rpsC (Small ribosomal subunit protein uS3) in Bacteroides thetaiotaomicron [Q8A482]

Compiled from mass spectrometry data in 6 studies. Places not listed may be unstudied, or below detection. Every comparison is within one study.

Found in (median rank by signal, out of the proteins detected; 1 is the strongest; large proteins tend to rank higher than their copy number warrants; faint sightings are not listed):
  cultured cells (Bacteroides thetaiotaomicron with Agathobacter rectalis) — #63 of 2000 (1 study)
  cultured cells — #93 of 1900 (4 studies, 75 to 450)

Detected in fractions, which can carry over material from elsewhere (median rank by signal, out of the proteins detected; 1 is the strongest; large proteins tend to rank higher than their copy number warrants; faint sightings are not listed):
  cultured cells, membranes — #21 of 3200 (1 study)

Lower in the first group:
  Bacteroides thetaiotaomicron VPI-5482 cultures in minimal medium; egg-white protein vs yeast protein as sole carbon source: 1.8x (n=4)
  outer membrane vesicles from cultures of Bacteroides thetaiotaomicron VPI-5482; glucose-6-phosphate dehydrogenase (BT1221) deletion vs wild type: quantified only in wild type (n=5)